CELE_T28A11.16 – T20D4.11-like domain-containing protein, Caenorhabditis elegans

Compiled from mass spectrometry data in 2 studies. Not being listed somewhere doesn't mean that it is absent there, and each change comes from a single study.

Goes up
- adult day 10 vs adult day 5 — single whole adult Caenorhabditis elegans worms — 1.6x (n=10)
- UV-B (60 mJ/cm2, 6 h) vs mock treatment — whole L1 larvae of Caenorhabditis elegans (wild type N2) — 4.1x (n=5)
- UV-B (60 mJ/cm2, 6 h) vs mock treatment — whole L1 larvae of Caenorhabditis elegans lin-52(n771) mutants — 3.7x (n=5)